# CELE_T28H10.2 (ShKT domain-containing protein) in Caenorhabditis elegans [Q22857]

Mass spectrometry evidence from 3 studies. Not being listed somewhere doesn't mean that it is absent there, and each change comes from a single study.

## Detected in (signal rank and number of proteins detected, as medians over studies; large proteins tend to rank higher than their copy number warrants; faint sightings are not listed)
- whole body | #3000 of 5100 (2 studies, 2700 to 3300)
- whole organism | #3600 of 5300 (1 study)

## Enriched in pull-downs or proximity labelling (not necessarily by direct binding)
- UV-crosslinked vs non-crosslinked oligo(dT) capture, wild type, in oligo(dT) pull-downs from young adult wild-type Caenorhabditis elegans worms: quantified only in WT crosslinked (n=2)